== Mus musculus Septin10 (Septin-10) ==

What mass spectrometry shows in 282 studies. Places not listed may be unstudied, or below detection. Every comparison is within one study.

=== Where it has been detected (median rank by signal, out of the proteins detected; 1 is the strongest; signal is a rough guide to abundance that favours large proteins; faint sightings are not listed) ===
- liver endothelial cells [no. 800 of 4100 (1 study)]
- nucleus pulposus [no. 960 of 4300 (1 study)]
- round spermatids [no. 1200 of 6100 (2 studies, 1100 to 1200)]
- glomerular endothelial cells [no. 970 of 4000 (1 study)]
- tendon [no. 790 of 2300 (1 study)]
- brain endothelial cells [no. 1300 of 4900 (4 studies, 1100 to 1300)]
- cardiac endothelial cells [no. 870 of 2100 (1 study)]
- epididymal white adipose tissue [no. 1400 of 4800 (5 studies, 360 to 2500)]
- primary myoblasts [no. 1700 of 6000 (1 study)]
- paw skin [no. 1900 of 6900 (2 studies)]
- kidney glomerulus [no. 2200 of 8800 (1 study)]
- spermatocytes [no. 2000 of 7000 (1 study)]
- bEnd.3 cells [no. 1700 of 5300 (2 studies, 1500 to 2000)]
- cortical thymic epithelial cells [no. 1300 of 2900 (1 study)]
- thoracic aorta [no. 2200 of 7900 (1 study)]
- visceral adipose tissue [no. 2000 of 6300 (2 studies, 1700 to 2300)]
- iKras PDAC cells [no. 1800 of 5100 (1 study)]
- subcutaneous adipose tissue [no. 2000 of 6200 (2 studies, 1800 to 2200)]
- gonadal adipose tissue [no. 2100 of 6400 (1 study)]
- glomerulus [no. 1900 of 5100 (4 studies, 1700 to 2300)]
- astrocytes [no. 2200 of 6800 (2 studies, 1700 to 2800)]
- B16-F10 cells [no. 2300 of 7400 (1 study)]
- lung [no. 2200 of 6300 (13 studies, middle half 1900 to 2500)]
- liver sinusoidal endothelial cells [no. 2200 of 6500 (1 study)]
- quadriceps muscle [no. 1800 of 4000 (1 study)]
- glomeruli [no. 2800 of 9700 (1 study)]
- forebrain [no. 2500 of 7600 (1 study)]
- testis [no. 2200 of 5900 (7 studies, 1100 to 3500)]
- splenic red pulp macrophages [no. 2400 of 6400 (1 study)]
- CLU177 cells [no. 1900 of 4100 (1 study)]
- gonadal white adipocytes [no. 2600 of 7600 (1 study)]
- spermatogonia [no. 2600 of 7300 (1 study)]
- C2C12 myotubes [no. 1500 of 2400 (1 study)]
- neural stem cells [no. 2500 of 6500 (2 studies, 1500 to 3500)]
- sperm [no. 2100 of 4600 (2 studies, 1000 to 3200)]
- striatum [no. 2600 of 7200 (2 studies, 2000 to 3300)]
- Y1 cells [no. 1800 of 3400 (1 study)]
- colon (Mus musculus with Citrobacter rodentium) [no. 2100 of 4700 (1 study)]
- NCU10K cells [no. 1900 of 3600 (1 study)]
- skin fibroblasts [no. 2300 of 5400 (1 study)]
- adipose tissue [no. 2600 of 6500 (1 study)]
- spinal cord stem cell cultures [no. 2300 of 4900 (1 study)]
- lung fibroblasts [no. 2700 of 7100 (1 study)]
- corpus callosum [no. 2200 of 4500 (1 study)]
- hepatocytes [no. 2800 of 7100 (2 studies, 2400 to 3200)]
- liver [no. 2500 of 5500 (53 studies, middle half 2000 to 2900)]
- mesangial cells [no. 2000 of 3500 (1 study)]
- embryonic fibroblasts [no. 2600 of 6000 (18 studies, middle half 2000 to 3200)]
- brown adipose tissue [no. 2300 of 4700 (7 studies, 1700 to 4200)]
- muscle stem cells [no. 2600 of 5900 (2 studies, 1800 to 3500)]
- pericytes [no. 2400 of 5000 (1 study)]
- NIH-3T3 cells [no. 2500 of 5300 (6 studies, 1700 to 3600)]
- MPC3 cells [no. 1700 of 2500 (1 study)]
- Hepa 1-6 cells [no. 3100 of 7800 (1 study)]
- aorta [no. 2400 of 4400 (3 studies, 1700 to 3100)]
- AML12 cells [no. 2800 of 5800 (2 studies, 2200 to 3300)]
- embryonic stem cells [no. 2900 of 6400 (6 studies, 1700 to 4400)]
- C2C12 cells [no. 2800 of 6100 (2 studies, 2600 to 3100)]
- sciatic nerve [no. 3000 of 6700 (4 studies, 2300 to 3200)]
- microglia [no. 2900 of 6300 (7 studies, 1900 to 6100)]
- hepatoma cells [no. 3500 of 8600 (1 study)]
- pancreatic islets [no. 3500 of 8400 (3 studies, 460 to 3500)]
- dorsal root ganglion [no. 3500 of 8800 (2 studies, 3400 to 3700)]
- MIN6 cells [no. 3500 of 8300 (1 study)]
- Neuro-2a cells [no. 3300 of 7200 (2 studies, 3000 to 3500)]
- CD8+ T cells [no. 3400 of 7700 (3 studies, 1900 to 3800)]
- heart [no. 2700 of 4900 (8 studies, middle half 2100 to 3200)]
- spleen [no. 3400 of 7800 (8 studies, middle half 3000 to 4300)]
- spinal cord neural stem cells [no. 2900 of 5400 (1 study)]
- subcutaneous white adipose tissue [no. 3100 of 6100 (3 studies, 2300 to 3300)]
- spinal cord macrophages [no. 3600 of 8400 (1 study)]
- circle of Willis [no. 2500 of 4000 (1 study)]
- cortical neurons [no. 3300 of 6900 (1 study)]
- primary hepatocytes [no. 2800 of 4900 (2 studies, 2400 to 3300)]
- ovary [no. 3300 of 6900 (2 studies, 3300 to 3400)]
- pluripotent stem cells [no. 3400 of 7000 (1 study)]
- MEF cells [no. 2900 of 5100 (1 study)]
- hippocampus [no. 3300 of 6600 (8 studies, middle half 3000 to 4600)]
- mIMCD-3 cells [no. 2900 of 5100 (2 studies, 2200 to 3600)]
- E0771 cells [no. 3200 of 6000 (1 study)]
- anterior presomitic mesoderm [no. 3500 of 7500 (1 study)]
- cerebellum [no. 3200 of 6000 (3 studies, 1500 to 4300)]
- posterior presomitic mesoderm [no. 3600 of 7400 (1 study)]
- cortico-hippocampal neurons [no. 2600 of 4000 (1 study)]
- tenocytes [no. 3300 of 6200 (1 study)]
- pancreatic cancer cells [no. 3600 of 7100 (1 study)]
- cardiac outflow tract [no. 3400 of 6200 (1 study)]
- kidney [no. 3500 of 6700 (4 studies, 2700 to 6900)]
- skeletal muscle [no. 3700 of 7500 (2 studies, 3500 to 4000)]
- heart left ventricle [no. 2900 of 4700 (2 studies, 2700 to 3200)]
- lung tumor [no. 3100 of 5000 (2 studies, 2500 to 3600)]
- somites [no. 3700 of 7500 (1 study)]
- immortalized bone marrow-derived macrophages [no. 3100 of 5100 (1 study)]
- liver-recruited macrophages [no. 3000 of 4600 (1 study)]
- stomach [no. 3900 of 7700 (3 studies, 2600 to 4400)]
- ML-1 cells [no. 3700 of 7000 (1 study)]
- AML cells [no. 3400 of 5600 (1 study)]
- cardiomyocytes [no. 3400 of 5800 (2 studies, 3100 to 3700)]
- cultured microglia [no. 3800 of 7000 (1 study)]
- neuroblastoma tumor [no. 4100 of 8200 (2 studies, 3000 to 5300)]
- thalamus [no. 4300 of 8800 (1 study)]
- olfactory bulb [no. 3300 of 5200 (2 studies, 2500 to 4100)]
- colon epithelial cells [no. 3600 of 6200 (2 studies, 3100 to 4100)]
- colon [no. 4300 of 8800 (3 studies, 2000 to 5100)]
- macrophages [no. 3500 of 5500 (2 studies, 3200 to 3700)]
- cortical GFP-negative cells [no. 3200 of 4700 (1 study)]
- calvarial osteoblasts [no. 3300 of 4800 (1 study)]
- LLC cells [no. 3600 of 5500 (1 study)]
- intestinal epithelial cells [no. 4200 of 7300 (1 study)]
- CGR8 cells [no. 3800 of 6000 (1 study)]
- fibroblasts [no. 4400 of 7900 (1 study)]
- large intestine [no. 4200 of 7300 (1 study)]
- hypothalamus [no. 4100 of 6600 (2 studies, 3200 to 4900)]
- lung adenocarcinoma cells [no. 3800 of 5500 (1 study)]
- bone marrow-derived macrophages [no. 4100 of 6300 (3 studies, 3600 to 5200)]
- cytotoxic T cells [no. 4200 of 6800 (3 studies, 4000 to 4300)]
- cancer-associated fibroblasts [no. 3900 of 5500 (1 study)]
- IMG microglial cells [no. 4700 of 8100 (1 study)]
- bone marrow inflammatory monocytes [no. 4300 of 6700 (1 study)]
- brain [no. 4600 of 7400 (13 studies, middle half 3900 to 5200)]
- prefrontal cortex [no. 4400 of 6400 (1 study)]
- podocytes [no. 4700 of 7400 (1 study)]
- intestine [no. 4900 of 7800 (2 studies, 4600 to 5100)]
- Th2 cells [no. 4700 of 7100 (1 study)]
- cerebral cortex [no. 4700 of 7200 (3 studies, 1800 to 4800)]
- B cells [no. 4900 of 7500 (1 study)]
- BV-2 cells [no. 4800 of 7100 (2 studies, 4100 to 5500)]

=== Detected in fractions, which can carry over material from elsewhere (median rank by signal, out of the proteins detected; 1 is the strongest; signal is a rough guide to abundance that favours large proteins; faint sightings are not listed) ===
- brain and spinal cord, myelin [no. 82 of 4400 (1 study)]
- brain microvessels, microvascular fragments [no. 1500 of 9100 (1 study)]
- lung, extracellular vesicles [no. 960 of 3600 (1 study)]
- striatum, synaptosomes [no. 1600 of 7800 (1 study)]

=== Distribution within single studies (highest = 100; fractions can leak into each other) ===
- glomerular endothelial cells 100, mesangial cells 22, podocytes 9
- liver 100, brain 54, kidney 48
- lung 100, gonadal adipose tissue 96, subcutaneous white adipose tissue 85, spleen 53, down to bone marrow 22
- paw skin 100, dorsal spinal cord 80, sciatic nerve 49, dorsal root ganglion 42

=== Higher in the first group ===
- decellularized extracellular matrix of colon from mice | DSS colitis day 80 vs healthy | 3.6× (n=5)
- mouse CCE embryonic stem cells | Lsd1 knockout vs wild type | 1.5× (n=4)
- hearts of 26-day-old Bud23 fl/fl mice | Bud23 knockout (Mck-Cre) vs Cre-negative littermate control | quantified only in Bud23 knockout (n=3)
- immortalized bone-marrow-derived macrophages from mice | Pam3CSK4 priming then transfected Kdo2-lipid A vs untreated | quantified only in Primed + Kdo2 (n=3)
- immortalized bone-marrow-derived macrophages from mice | Pam3CSK4 priming then transfected lipid IVa vs untreated | quantified only in Primed + IVa (n=3)
- inguinal white adipose tissue of adult male C57BL/6J mice | high-fat diet-induced obesity vs chow-fed control | 1.7× (n=5)
- liver of BALB/c nude mice | SEKI melanoma xenograft cachexia vs tumour-free controls, females | 1.4× (n=2)
- liver of BALB/c nude mice | SEKI melanoma xenograft cachexia vs tumour-free controls, males | 1.5× (n=2)
- cytoplasmic fraction of livers from 3-month-old C57BL/6 mice | p62 S351A knock-in vs p62 wild type, both with hepatocyte Atg7 knockout | 1.7×
- cytoplasmic fraction of livers from 3-month-old C57BL/6 mice | p62 T352A knock-in vs p62 wild type, both with hepatocyte Atg7 knockout | 2×
- quiescent primary lung fibroblasts from mice, grown to confluence in culture | 32 °C vs 37 °C, both in 350 mOsm/l medium | 1.4× (n=2)
- mouse NIH-3T3 fibroblasts | valinomycin with oleic acid vs valinomycin alone | quantified only in Valinomycin + oleic acid (n=3)
- NIH3T3 mouse fibroblast stable clones expressing human Erk1 | Erk1 R84H vs wild-type Erk1, day 3 | 1.7× (n=3)
- oocytes isolated from mouse ovaries | postnatal day 15 vs day 10 | 4.1× (n=6)

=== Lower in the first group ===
- secreted proteins in concentrated culture supernatant of mouse 9091 pancreatic cancer cells | trametinib plus nintedanib (3 days) vs untreated | 1.6× (n=3)
- secreted proteins in concentrated culture supernatant of mouse 9091 pancreatic cancer cells | trametinib plus nintedanib (7 days) vs untreated | quantified only in 9091 control (n=3)
- splenic CD23+ B cells from mice, purified and stimulated in vitro | TLR9 ligand added vs none, in wild-type B cells stimulated with anti-IgM and anti-CD40 | 3.2× (n=4)
- splenic CD23+ B cells from mice, purified and stimulated in vitro | TLR9 ligand added vs none, in Rock1 knockout B cells stimulated with anti-IgM and anti-CD40 | 2.9× (n=4)
- mouse embryonic stem cells (E14TG2a) differentiated towards epiblast-like cells | 72 h of epiblast-like cell induction vs untreated | 1.7× (n=4)
- mouse CCE embryonic stem cells | wild-type LSD1 rescue vs Lsd1 knockout | 1.4× (n=4)
- medium conditioned for 24 h by gonadal white adipose tissue adipocytes from high-fat-diet-fed mice | medium from Atg7 knockout adipocytes vs medium from wild type adipocytes, both on high-fat diet | 1.9× (n=4)
- mouse Hepa1-6 hepatoma cells | 6-AN/Cys@ZIF-8 (24 h) vs untreated | 1.5× (n=4)
- immortalized mouse macrophages with CRISPR MARCKS knockout | LPS (6 h) vs untreated, in MARCKS knockout cells | 3.5× (n=3)
- immortalized mouse macrophages with CRISPR MARCKS knockout | LPS (24 h) vs untreated, in MARCKS knockout cells | 5.8× (n=3)
- intestinal epithelial cells isolated from the colon of mice | wild-type Citrobacter rodentium infection vs uninfected | 1.4× (n=2)
- kidney of C57BL/6J mice | 4 weeks vs 1 week of age | 2× (n=10)
- mouse kidney medullary (KM) cells | ethanol vs untreated, in wild-type cells | quantified only in WT untreated (n=3)
- liver of mice | liver-specific Lonp1 knockout vs wild type | 1.6× (n=3)
- cytoplasmic fraction of livers from 3-month-old C57BL/6 mice | hepatocyte-specific Atg7 knockout vs control | 2.3×
- cytoplasmic fraction of livers from 3-month-old C57BL/6 mice | hepatocyte Atg7 knockout with p62 S351A vs control | 2.2×
- CD11b-positive microglia isolated from cerebrum of mice | APP NL-G-F knock-in vs wild type, 12 months old | 1.9× (n=3)
- oocyte-like cells (mini-oocytes) induced in culture from mouse embryonic stem cells vs fully grown oocytes collected from ovaries of mice | 4F mini-oocytes (day 21) vs in vivo fully grown oocytes | 2.7× (n=3)
- Wnk1 fl/- MLL-AF9 mouse leukaemia cells grown in culture | 4-hydroxytamoxifen-induced Wnk1 deletion vs ethanol | 1.7× (n=4)
- mouse NIH-3T3 fibroblasts | valinomycin vs vehicle | quantified only in DMSO control (n=3)
- mouse NIH/3T3 fibroblasts | cycloheximide vs control | 1.8× (n=4)
- testis of six-week-old male C57 mice | NHWD870 (4 mg/kg, 3 weeks) vs untreated | 1.4× (n=3)

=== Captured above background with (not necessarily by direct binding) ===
- immunoprecipitates from brain hemispheres of newborn (P0) mice | anti-MYT1L pull-down vs IgG control, in wild-type mice | quantified only in WT MYT1L IP (n=3)
- immunoprecipitates from brain hemispheres of newborn (P0) mice | anti-MYT1L pull-down vs IgG control, in heterozygous Myt1l mutant mice | quantified only in HET MYT1L IP (n=3)
- immunoprecipitates from brain hemispheres of newborn (P0) mice | anti-MYT1L pull-down vs IgG control, in homozygous Myt1l mutant mice | quantified only in HOM MYT1L IP (n=3)

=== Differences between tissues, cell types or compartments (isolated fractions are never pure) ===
- Mus musculus | isolated brain endothelial cells vs full brain tissue | 6.5× higher (n=4)
- Mus musculus | cerebellum vs frontal cortex | 1.6× lower (n=8)
- Mus musculus | dorsal spinal cord vs dorsal root ganglia | 1.9× higher (n=6)
- Mus musculus nuclear extract | kidney vs liver, ZT4 | 3.6× lower (n=3)
- Mus musculus nuclear extract | kidney vs liver, ZT7 | 4.1× lower (n=3)
- Mus musculus nuclear extract | kidney vs liver, ZT10 | 3.3× lower (n=3)
- Mus musculus | liver vs brain | 1.8× higher (n=2)
- Mus musculus | mesangial cells vs endothelial cells | 4.4× lower (n=5)
- mouse neural stem cells | nucleus vs cytosol | 1.7× lower (n=4)
- Mus musculus | podocytes vs endothelial cells | 10× lower (n=5)